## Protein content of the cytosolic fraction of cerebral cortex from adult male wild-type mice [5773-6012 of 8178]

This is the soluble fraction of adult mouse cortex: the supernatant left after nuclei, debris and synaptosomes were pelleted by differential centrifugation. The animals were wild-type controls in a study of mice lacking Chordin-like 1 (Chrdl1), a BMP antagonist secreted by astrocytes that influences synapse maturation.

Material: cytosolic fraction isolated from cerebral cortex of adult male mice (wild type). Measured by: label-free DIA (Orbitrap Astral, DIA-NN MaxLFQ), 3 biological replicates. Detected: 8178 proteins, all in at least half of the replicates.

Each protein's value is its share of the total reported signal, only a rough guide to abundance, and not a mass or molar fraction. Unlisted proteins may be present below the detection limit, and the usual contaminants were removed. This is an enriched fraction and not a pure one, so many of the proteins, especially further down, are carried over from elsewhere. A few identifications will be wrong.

| rank | gene name | description | abundance (ppm) | seen in |
| --- | --- | --- | --- | --- |
| 5773 | Rnf112 | RING finger protein 112 | 3 | 3/3 |
| 5774 | Aass | Alpha-aminoadipic semialdehyde synthase, mitochondrial | 3 | 3/3 |
| 5775 | Ccnyl1 | Cyclin-Y-like protein 1 | 3 | 3/3 |
| 5776 | Mrpl15 | Large ribosomal subunit protein uL15m | 3 | 3/3 |
| 5777 | Hs2st1 | Heparan sulfate 2-O-sulfotransferase 1 | 3 | 3/3 |
| 5778 | Ecsit | Evolutionarily conserved signaling intermediate in Toll pathway, mitochondrial | 3 | 3/3 |
| 5779 | Psmg3 | Proteasome assembly chaperone 3 | 3 | 3/3 |
| 5780 | Clmp | CXADR-like membrane protein | 3 | 3/3 |
| 5781 | Mcam | Cell surface glycoprotein MUC18 | 3 | 3/3 |
| 5782 | Smug1 | Single-strand selective monofunctional uracil DNA glycosylase | 3 | 3/3 |
| 5783 | Nudt16l1 | Tudor-interacting repair regulator protein | 3 | 3/3 |
| 5784 | Tyw3 | tRNA wybutosine-synthesizing protein 3 homolog | 3 | 3/3 |
| 5785 | Mta3 | Metastasis-associated protein MTA3 | 3 | 3/3 |
| 5786 | Tfe3 | Transcription factor E3 | 3 | 3/3 |
| 5787 | Epha6 | Ephrin type-A receptor 6 | 3 | 3/3 |
| 5788 | Capn7 | Calpain-7 | 3 | 3/3 |
| 5789 | Lrrtm3 | Leucine-rich repeat transmembrane neuronal protein 3 | 3 | 3/3 |
| 5790 | Mid1ip1 | Mid1-interacting protein 1 | 3 | 3/3 |
| 5791 | Tfcp2 | Alpha-globin transcription factor CP2 | 2.9 | 3/3 |
| 5792 | Abca1 | Phospholipid-transporting ATPase ABCA1 | 2.9 | 3/3 |
| 5793 | Slc35g2 | Solute carrier family 35 member G2 | 2.9 | 3/3 |
| 5794 | Magt1 | Dolichyl-diphosphooligosaccharide--protein glycosyltransferase subunit MAGT1 | 2.9 | 3/3 |
| 5795 | Pias1 | E3 SUMO-protein ligase PIAS1 | 2.9 | 3/3 |
| 5796 | Xxylt1 | Xyloside xylosyltransferase 1 | 2.9 | 3/3 |
| 5797 | S100a13 | Protein S100-A13 | 2.9 | 3/3 |
| 5798 | Cabp1 | Calcium-binding protein 1 | 2.9 | 3/3 |
| 5799 | Znhit2 | Zinc finger HIT domain-containing protein 2 | 2.9 | 3/3 |
| 5800 | Ca8 | Carbonic anhydrase-related protein | 2.9 | 3/3 |
| 5801 | Lmf1 | Lipase maturation factor 1 | 2.9 | 3/3 |
| 5802 | Carmil3 | Capping protein, Arp2/3 and myosin-I linker protein 3 | 2.9 | 3/3 |
| 5803 | Zfand6 | AN1-type zinc finger protein 6 | 2.9 | 3/3 |
| 5804 | Tmed5 | Transmembrane emp24 domain-containing protein 5 | 2.9 | 3/3 |
| 5805 | Ndor1 | NADPH-dependent diflavin oxidoreductase 1 | 2.9 | 3/3 |
| 5806 | Iap |  | 2.9 | 3/3 |
| 5807 | Tp53bp1 | TP53-binding protein 1 | 2.9 | 3/3 |
| 5808 | Rubcn | Run domain Beclin-1-interacting and cysteine-rich domain-containing protein | 2.9 | 2/3 |
| 5809 | Fdft1 | Squalene synthase | 2.9 | 3/3 |
| 5810 | Zc3h12b |  | 2.9 | 3/3 |
| 5811 | Mrpl45 | Large ribosomal subunit protein mL45 | 2.9 | 3/3 |
| 5812 | Aldh3b1 | Aldehyde dehydrogenase family 3 member B1 | 2.9 | 3/3 |
| 5813 | Tmcc3 | Transmembrane and coiled-coil domain protein 3 | 2.9 | 3/3 |
| 5814 | Ccar1 | Cell division cycle and apoptosis regulator protein 1 | 2.9 | 3/3 |
| 5815 | Bckdhb | 2-oxoisovalerate dehydrogenase subunit beta, mitochondrial | 2.9 | 3/3 |
| 5816 | Dcun1d5 | DCN1-like protein 5 | 2.9 | 3/3 |
| 5817 | Slc6a15 | Sodium-dependent neutral amino acid transporter B(0)AT2 | 2.9 | 3/3 |
| 5818 | Neurl4 | Neuralized-like protein 4 | 2.9 | 3/3 |
| 5819 | Bckdk | Branched-chain alpha-ketoacid dehydrogenase kinase | 2.9 | 3/3 |
| 5820 | Numa1 | Nuclear mitotic apparatus protein 1 | 2.9 | 3/3 |
| 5821 | Ssh3 | Protein phosphatase Slingshot homolog 3 | 2.9 | 3/3 |
| 5822 | Abcb1b | ATP-dependent translocase ABCB1 | 2.9 | 3/3 |
| 5823 | Cldn12 | Claudin-12 | 2.9 | 3/3 |
| 5824 | Gpatch8 | G patch domain-containing protein 8 | 2.9 | 3/3 |
| 5825 | Amz2 | Archaemetzincin-2 | 2.9 | 3/3 |
| 5826 | Afap1 | Actin filament-associated protein 1 | 2.9 | 3/3 |
| 5827 | Cisd3 | CDGSH iron-sulfur domain-containing protein 3, mitochondrial | 2.9 | 3/3 |
| 5828 | Usp33 | Ubiquitin carboxyl-terminal hydrolase 33 | 2.8 | 3/3 |
| 5829 | Mrps27 | Small ribosomal subunit protein mS27 | 2.8 | 3/3 |
| 5830 | Lrrfip2 | Leucine-rich repeat flightless-interacting protein 2 | 2.8 | 3/3 |
| 5831 | Ttll1 | Polyglutamylase complex subunit TTLL1 | 2.8 | 3/3 |
| 5832 | Slc25a36 | Solute carrier family 25 member 36 | 2.8 | 3/3 |
| 5833 | Tmem50b | Transmembrane protein 50B | 2.8 | 3/3 |
| 5834 | Txndc16 | Thioredoxin domain-containing protein 16 | 2.8 | 3/3 |
| 5835 | Clk3 | Dual specificity protein kinase CLK3 | 2.8 | 3/3 |
| 5836 | Ints7 | Integrator complex subunit 7 | 2.8 | 3/3 |
| 5837 | Gskip | GSK3B-interacting protein | 2.8 | 3/3 |
| 5838 | Ric8b | Chaperone Ric-8B | 2.8 | 3/3 |
| 5839 | Aifm2 | Ferroptosis suppressor protein 1 | 2.8 | 3/3 |
| 5840 | Parm1 | Prostate androgen-regulated mucin-like protein 1 homolog | 2.8 | 3/3 |
| 5841 | Smc3 | Structural maintenance of chromosomes protein 3 | 2.8 | 3/3 |
| 5842 | Ambra1 | Activating molecule in BECN1-regulated autophagy protein 1 | 2.8 | 3/3 |
| 5843 | Ints11 | Integrator complex subunit 11 | 2.8 | 3/3 |
| 5844 | Fbxw2 | F-box/WD repeat-containing protein 2 | 2.8 | 3/3 |
| 5845 | Gsg1l | Germ cell-specific gene 1-like protein | 2.8 | 3/3 |
| 5846 | Epha7 | Ephrin type-A receptor 7 | 2.8 | 3/3 |
| 5847 | Lrrc4 | Leucine-rich repeat-containing protein 4 | 2.8 | 3/3 |
| 5848 | Abhd17a | Alpha/beta hydrolase domain-containing protein 17A | 2.8 | 3/3 |
| 5849 | Zeb2 | Zinc finger E-box-binding homeobox 2 | 2.8 | 3/3 |
| 5850 | Glrx2 | Glutaredoxin-2, mitochondrial | 2.8 | 3/3 |
| 5851 | Atp6v0a2 | V-type proton ATPase 116 kDa subunit a 2 | 2.8 | 3/3 |
| 5852 | Polr2i | DNA-directed RNA polymerase II subunit RPB9 | 2.8 | 3/3 |
| 5853 | Lpar1 | Lysophosphatidic acid receptor 1 | 2.8 | 3/3 |
| 5854 | Trim25 | E3 ubiquitin/ISG15 ligase TRIM25 | 2.8 | 3/3 |
| 5855 | Ptk7 | Inactive tyrosine-protein kinase 7 | 2.8 | 3/3 |
| 5856 | Vstm2a | V-set and transmembrane domain-containing protein 2A | 2.8 | 3/3 |
| 5857 | Mtif2 | Translation initiation factor IF-2, mitochondrial | 2.8 | 3/3 |
| 5858 | Pard3 | Partitioning defective 3 homolog | 2.8 | 3/3 |
| 5859 | Pqbp1 | Polyglutamine-binding protein 1 | 2.8 | 3/3 |
| 5860 | Tor1a | Torsin-1A | 2.8 | 3/3 |
| 5861 | Oxa1l | Mitochondrial inner membrane protein OXA1L | 2.8 | 3/3 |
| 5862 | Efnb2 | Ephrin-B2 | 2.8 | 3/3 |
| 5863 | Bag2 | BAG family molecular chaperone regulator 2 | 2.8 | 3/3 |
| 5864 | Higd1a | HIG1 domain family member 1A, mitochondrial | 2.8 | 3/3 |
| 5865 | Scg3 | Secretogranin-3 | 2.8 | 3/3 |
| 5866 | Slc45a1 | Proton-associated sugar transporter A | 2.8 | 3/3 |
| 5867 | Mkrn2 | E3 ubiquitin-protein ligase makorin-2 | 2.8 | 3/3 |
| 5868 | Mrps16 | Small ribosomal subunit protein bS16m | 2.8 | 3/3 |
| 5869 | Slc6a3 | Sodium-dependent dopamine transporter | 2.8 | 3/3 |
| 5870 | Ccne1 | G1/S-specific cyclin-E1 | 2.8 | 3/3 |
| 5871 | Islr2 | Immunoglobulin superfamily containing leucine-rich repeat protein 2 | 2.8 | 3/3 |
| 5872 | Sowaha | Ankyrin repeat domain-containing protein SOWAHA | 2.8 | 3/3 |
| 5873 | Clcc1 | Chloride channel CLIC-like protein 1 | 2.8 | 3/3 |
| 5874 | Stox2 | Storkhead-box protein 2 | 2.8 | 3/3 |
| 5875 | Ldb2 | LIM domain-binding protein 2 | 2.7 | 3/3 |
| 5876 | Fads3 | Fatty acid desaturase 3 | 2.7 | 3/3 |
| 5877 | Tmem151a | Transmembrane protein 151A | 2.7 | 3/3 |
| 5878 | Mmaa | Methylmalonic aciduria type A homolog, mitochondrial | 2.7 | 3/3 |
| 5879 | Alg9 | Alpha-1,2-mannosyltransferase ALG9 | 2.7 | 3/3 |
| 5880 | Ighg2b | Immunoglobulin heavy constant gamma 2B | 2.7 | 3/3 |
| 5881 | Prom1 | Prominin-1 | 2.7 | 3/3 |
| 5882 | Ankle2 | Ankyrin repeat and LEM domain-containing protein 2 | 2.7 | 3/3 |
| 5883 | Capg | Macrophage-capping protein | 2.7 | 3/3 |
| 5884 | Cnot4 | CCR4-NOT transcription complex subunit 4 | 2.7 | 3/3 |
| 5885 | Macroh2a1 | Core histone macro-H2A.1 | 2.7 | 3/3 |
| 5886 | Timp2 | Metalloproteinase inhibitor 2 | 2.7 | 3/3 |
| 5887 | Mfge8 | Lactadherin | 2.7 | 3/3 |
| 5888 | Trmt10c | tRNA methyltransferase 10 homolog C | 2.7 | 3/3 |
| 5889 | Ptp4a3 | Protein tyrosine phosphatase type IVA 3 | 2.7 | 3/3 |
| 5890 | Gatm | Glycine amidinotransferase, mitochondrial | 2.7 | 3/3 |
| 5891 | Sgsh |  | 2.7 | 3/3 |
| 5892 | Lrrc8b | Volume-regulated anion channel subunit LRRC8B | 2.7 | 3/3 |
| 5893 | Ccdc28a |  | 2.7 | 2/3 |
| 5894 | Phlpp2 | PH domain leucine-rich repeat-containing protein phosphatase 2 | 2.7 | 3/3 |
| 5895 | Grb10 | Growth factor receptor-bound protein 10 | 2.7 | 3/3 |
| 5896 | Prr7 | Proline-rich protein 7 | 2.7 | 3/3 |
| 5897 | Cpne8 | Copine-8 | 2.7 | 3/3 |
| 5898 | Akr1b8 | Aldose reductase-related protein 2 | 2.7 | 3/3 |
| 5899 | Naglu |  | 2.7 | 3/3 |
| 5900 | Mtpap | Poly(A) RNA polymerase, mitochondrial | 2.7 | 3/3 |
| 5901 | Snx14 | Sorting nexin-14 | 2.7 | 3/3 |
| 5902 | Anln | Anillin | 2.7 | 3/3 |
| 5903 | Msrb2 | Methionine-R-sulfoxide reductase B2, mitochondrial | 2.7 | 3/3 |
| 5904 | Xpnpep3 | Xaa-Pro aminopeptidase 3 | 2.7 | 3/3 |
| 5905 | Cpsf2 | Cleavage and polyadenylation specificity factor subunit 2 | 2.7 | 3/3 |
| 5906 | Btbd9 | BTB/POZ domain-containing protein 9 | 2.7 | 3/3 |
| 5907 | Stk11ip | Serine/threonine-protein kinase 11-interacting protein | 2.6 | 3/3 |
| 5908 | Cckbr | Gastrin/cholecystokinin type B receptor | 2.6 | 2/3 |
| 5909 | Hypk | Huntingtin-interacting protein K | 2.6 | 3/3 |
| 5910 | Alg10b | Dol-P-Glc:Glc(2)Man(9)GlcNAc(2)-PP-Dol alpha-1,2-glucosyltransferase | 2.6 | 3/3 |
| 5911 | Apob | Apolipoprotein B-100 | 2.6 | 3/3 |
| 5912 | Snx24 | Sorting nexin-24 | 2.6 | 3/3 |
| 5913 | Slc18a3 | Vesicular acetylcholine transporter | 2.6 | 3/3 |
| 5914 | Plaat3 | Phospholipase A and acyltransferase 3 | 2.6 | 3/3 |
| 5915 | Polr3f | DNA-directed RNA polymerase III subunit RPC6 | 2.6 | 3/3 |
| 5916 | Ndfip1 | NEDD4 family-interacting protein 1 | 2.6 | 3/3 |
| 5917 | Tlk2 | Serine/threonine-protein kinase tousled-like 2 | 2.6 | 3/3 |
| 5918 | Rassf2 | Ras association domain-containing protein 2 | 2.6 | 3/3 |
| 5919 | Susd5 |  | 2.6 | 3/3 |
| 5920 | Repin1 | DNA-binding protein REPIN1 | 2.6 | 3/3 |
| 5921 | Dtnbp1 | Dysbindin | 2.6 | 3/3 |
| 5922 | Exosc3 | Exosome complex component RRP40 | 2.6 | 3/3 |
| 5923 | Sec61g | Protein transport protein Sec61 subunit gamma | 2.6 | 3/3 |
| 5924 | Magee2 |  | 2.6 | 3/3 |
| 5925 | Susd2 | Sushi domain-containing protein 2 | 2.6 | 3/3 |
| 5926 | Gpx3 | Glutathione peroxidase 3 | 2.6 | 3/3 |
| 5927 | Ndufaf3 | NADH dehydrogenase [ubiquinone] 1 alpha subcomplex assembly factor 3 | 2.6 | 3/3 |
| 5928 | Rabl2 | Rab-like protein 2A | 2.6 | 3/3 |
| 5929 | Ivns1abp | Influenza virus NS1A-binding protein homolog | 2.6 | 3/3 |
| 5930 | Rab27a | Ras-related protein Rab-27A | 2.6 | 3/3 |
| 5931 | Acox3 | Peroxisomal acyl-coenzyme A oxidase 3 | 2.6 | 3/3 |
| 5932 | Rgl1 | Ral guanine nucleotide dissociation stimulator-like 1 | 2.6 | 3/3 |
| 5933 | Fastkd2 | FAST kinase domain-containing protein 2, mitochondrial | 2.6 | 3/3 |
| 5934 | Cdh8 | Cadherin-8 | 2.6 | 3/3 |
| 5935 | Egln1 | Egl nine homolog 1 | 2.6 | 3/3 |
| 5936 | Tlcd4 | TLC domain-containing protein 4 | 2.6 | 3/3 |
| 5937 | Samd4a | Protein Smaug homolog 1 | 2.6 | 3/3 |
| 5938 | Megf9 | Multiple epidermal growth factor-like domains protein 9 | 2.6 | 3/3 |
| 5939 | Hars2 | Histidine--tRNA ligase, mitochondrial | 2.6 | 3/3 |
| 5940 | Nlrx1 | NLR family member X1 | 2.6 | 3/3 |
| 5941 | Actr8 | Actin-related protein 8 | 2.6 | 3/3 |
| 5942 | Zbtb16 |  | 2.6 | 3/3 |
| 5943 | Cdh9 | Cadherin-9 | 2.6 | 3/3 |
| 5944 | Bcl11a | BCL11 transcription factor A | 2.6 | 3/3 |
| 5945 | Abcc8 |  | 2.6 | 3/3 |
| 5946 | Gapdhs | Glyceraldehyde-3-phosphate dehydrogenase, testis-specific | 2.5 | 3/3 |
| 5947 | Mrpl38 | Large ribosomal subunit protein mL38 | 2.5 | 3/3 |
| 5948 | Vav1 | Proto-oncogene vav | 2.5 | 3/3 |
| 5949 | Kcnmb4 | Calcium-activated potassium channel subunit beta-4 | 2.5 | 3/3 |
| 5950 | Lmnb1 | Lamin-B1 | 2.5 | 3/3 |
| 5951 | Lrfn2 | Leucine-rich repeat and fibronectin type-III domain-containing protein 2 | 2.5 | 3/3 |
| 5952 | Adgra1 | Adhesion G protein-coupled receptor A1 | 2.5 | 3/3 |
| 5953 | Ift88 | Intraflagellar transport protein 88 homolog | 2.5 | 3/3 |
| 5954 | Bltp3a |  | 2.5 | 3/3 |
| 5955 | R3hdm1 |  | 2.5 | 3/3 |
| 5956 | Sh3bp5l | SH3 domain-binding protein 5-like | 2.5 | 3/3 |
| 5957 | Tmem70 | Transmembrane protein 70, mitochondrial | 2.5 | 3/3 |
| 5958 | Pbx2 | Pre-B-cell leukemia transcription factor 2 | 2.5 | 3/3 |
| 5959 | Ube3d | E3 ubiquitin-protein ligase E3D | 2.5 | 3/3 |
| 5960 | Mrps15 | Small ribosomal subunit protein uS15m | 2.5 | 3/3 |
| 5961 | Cstf3 | Cleavage stimulation factor subunit 3 | 2.5 | 3/3 |
| 5962 | Fdxr | NADPH:adrenodoxin oxidoreductase, mitochondrial | 2.5 | 3/3 |
| 5963 | Ctnnal1 | Alpha-catulin | 2.5 | 3/3 |
| 5964 | Ehd2 | EH domain-containing protein 2 | 2.5 | 3/3 |
| 5965 | Trpc4 | Short transient receptor potential channel 4 | 2.5 | 3/3 |
| 5966 | Wwox | WW domain-containing oxidoreductase | 2.5 | 3/3 |
| 5967 | Nrde2 | Nuclear exosome regulator NRDE2 | 2.5 | 3/3 |
| 5968 | Ppp1r8 | Nuclear inhibitor of protein phosphatase 1 | 2.5 | 3/3 |
| 5969 | Slitrk3 | SLIT and NTRK-like protein 3 | 2.5 | 3/3 |
| 5970 | Man2a2 | Alpha-mannosidase 2x | 2.5 | 3/3 |
| 5971 | Frs2 | Fibroblast growth factor receptor substrate 2 | 2.5 | 3/3 |
| 5972 | Polr2g | DNA-directed RNA polymerase II subunit RPB7 | 2.5 | 3/3 |
| 5973 | Mif4gd | MIF4G domain-containing protein | 2.5 | 3/3 |
| 5974 | Gcsh | Glycine cleavage system H protein, mitochondrial | 2.5 | 3/3 |
| 5975 | Thada | tRNA (32-2'-O)-methyltransferase regulator THADA | 2.5 | 3/3 |
| 5976 | Nrbf2 | Nuclear receptor-binding factor 2 | 2.5 | 3/3 |
| 5977 | Ift57 | Intraflagellar transport protein 57 homolog | 2.5 | 3/3 |
| 5978 | Degs1 | Sphingolipid delta(4)-desaturase DES1 | 2.5 | 3/3 |
| 5979 | Gabrd | Gamma-aminobutyric acid receptor subunit delta | 2.5 | 3/3 |
| 5980 | Eeig1 | Early estrogen-induced gene 1 protein | 2.5 | 3/3 |
| 5981 | Dennd5a | DENN domain-containing protein 5A | 2.5 | 3/3 |
| 5982 | Lrrc41 | Leucine-rich repeat-containing protein 41 | 2.5 | 3/3 |
| 5983 | Wipi1 | WD repeat domain phosphoinositide-interacting protein 1 | 2.5 | 3/3 |
| 5984 | Hsd17b7 | 3-keto-steroid reductase/17-beta-hydroxysteroid dehydrogenase 7 | 2.5 | 3/3 |
| 5985 | Parvb | Beta-parvin | 2.5 | 3/3 |
| 5986 | Galns | N-acetylgalactosamine-6-sulfatase | 2.5 | 3/3 |
| 5987 | Eogt | EGF domain-specific O-linked N-acetylglucosamine transferase | 2.5 | 3/3 |
| 5988 | Cyp2j9 |  | 2.5 | 3/3 |
| 5989 | Cnnm3 | Metal transporter CNNM3 | 2.5 | 3/3 |
| 5990 | Yipf4 | Protein YIPF4 | 2.5 | 3/3 |
| 5991 | Foxred1 | FAD-dependent oxidoreductase domain-containing protein 1 | 2.5 | 3/3 |
| 5992 | Rwdd4 | RWD domain-containing protein 4 | 2.5 | 3/3 |
| 5993 | Mrs2 | Magnesium transporter MRS2 homolog, mitochondrial | 2.4 | 3/3 |
| 5994 | Lrrc58 | Leucine-rich repeat-containing protein 58 | 2.4 | 3/3 |
| 5995 | Ak6 | Adenylate kinase isoenzyme 6 | 2.4 | 2/3 |
| 5996 | Smdt1 | Essential MCU regulator, mitochondrial | 2.4 | 3/3 |
| 5997 | Pcdha12 |  | 2.4 | 3/3 |
| 5998 | Rusc2 | AP-4 complex accessory subunit RUSC2 | 2.4 | 3/3 |
| 5999 | Qrsl1 | Glutamyl-tRNA(Gln) amidotransferase subunit A, mitochondrial | 2.4 | 3/3 |
| 6000 | Dbh | Dopamine beta-hydroxylase | 2.4 | 3/3 |
| 6001 | Arhgap20 | Rho GTPase-activating protein 20 | 2.4 | 3/3 |
| 6002 | Fads1 | Acyl-CoA (8-3)-desaturase | 2.4 | 3/3 |
| 6003 | Camta1 | Calmodulin-binding transcription activator 1 | 2.4 | 3/3 |
| 6004 | Inpp4b | Type II inositol 3,4-bisphosphate 4-phosphatase | 2.4 | 3/3 |
| 6005 | Mars2 | Methionine--tRNA ligase, mitochondrial | 2.4 | 3/3 |
| 6006 | Bbs9 | Protein PTHB1 | 2.4 | 3/3 |
| 6007 | Cdk19 | Cyclin-dependent kinase 19 | 2.4 | 3/3 |
| 6008 | Usp30 | Ubiquitin carboxyl-terminal hydrolase 30 | 2.4 | 3/3 |
| 6009 | Drp2 | Dystrophin-related protein 2 | 2.4 | 3/3 |
| 6010 | Rpa3 | Replication protein A 14 kDa subunit | 2.4 | 3/3 |
| 6011 | Spred2 | Sprouty-related, EVH1 domain-containing protein 2 | 2.4 | 3/3 |
| 6012 | Trp53rkb |  | 2.4 | 3/3 |